# Glycine max VSPB – Stem 31 kDa glycoprotein

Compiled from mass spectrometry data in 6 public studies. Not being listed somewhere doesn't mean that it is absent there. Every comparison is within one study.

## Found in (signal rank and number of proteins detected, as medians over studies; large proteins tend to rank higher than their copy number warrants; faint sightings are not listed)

• root	no. 3 of 5500 (1 study)
• leaf (Glycine max with Tetranychus urticae)	no. 11 of 840 (1 study)
• radicle	no. 94 of 3100 (1 study)
• leaf	no. 250 of 1800 (4 studies, 8 to 670)

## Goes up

• low phosphate vs high phosphate, in first trifoliate leaves of soybean (Williams 82) seedlings grown hydroponically: 5.8× (n=3)

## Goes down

• Tetranychus urticae infestation (21 days) vs not infested, in leaves of soybean plants (Glycine max): 2.3× (n=3)
• 50 mM CaCl2 vs water, in radicles of germinating soybean seeds: 16× (n=3)